## Tr-type G domain-containing protein (VIT_19s0027g00760), Vitis vinifera

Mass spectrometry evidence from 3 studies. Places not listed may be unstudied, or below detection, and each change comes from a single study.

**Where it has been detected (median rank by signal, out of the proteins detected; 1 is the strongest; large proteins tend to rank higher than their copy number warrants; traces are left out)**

berry mesocarp [#34 of 1400 (1 study)]
berry skin (Vitis vinifera with Vitis berlandieri with Vitis riparia) [#32 of 1000 (1 study)]
berry skin [#36 of 1000 (1 study)]
young leaf (Vitis vinifera with Grapevine red blotch virus) [#61 of 2400 (1 study)]
young leaf [#68 of 2400 (1 study)]
leaf (Vitis vinifera with Grapevine red blotch virus) [#95 of 3000 (1 study)]
berry skin (Vitis vinifera with Vitis labrusca) [#53 of 820 (1 study)]
leaf [#120 of 2900 (1 study)]
leaf petiole (Vitis vinifera with Grapevine red blotch virus) [#190 of 4000 (1 study)]
leaf petiole [#330 of 3900 (1 study)]

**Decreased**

post-veraison vs pre-veraison, in berry mesocarp of Niagara Rosada grapevine: 2.3× (n=3)
post-veraison vs veraison, in berry mesocarp of Niagara Rosada grapevine: 1.6× (n=3)